## Serum metabolite changes with Pseudomonas aeruginosa infection in burned mice

All mice in this comparison received a thermal burn injury. One group was then infected with Pseudomonas aeruginosa, a frequent cause of burn wound sepsis, and the other was not. Serum metabolites were measured by gas chromatography–time-of-flight mass spectrometry.

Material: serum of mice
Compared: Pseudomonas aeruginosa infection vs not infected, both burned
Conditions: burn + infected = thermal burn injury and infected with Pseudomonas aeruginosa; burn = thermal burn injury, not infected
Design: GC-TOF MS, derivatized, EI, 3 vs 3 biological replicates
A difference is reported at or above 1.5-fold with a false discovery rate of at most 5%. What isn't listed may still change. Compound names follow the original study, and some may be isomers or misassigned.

Of 145 compounds tested, 2 were higher and none lower in “burn + infected” than in “burn”.

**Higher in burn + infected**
Glucose 6-phosphate: 13-fold, q=0.03; Uracil: 3-fold, q=0.03.

Glucose 6-phosphate and uracil rise, and the rise in glucose 6-phosphate is large. Glucose 6-phosphate is normally held inside cells, so its increase in serum may point to cell injury or hemolysis during sepsis rather than release by a specific pathway.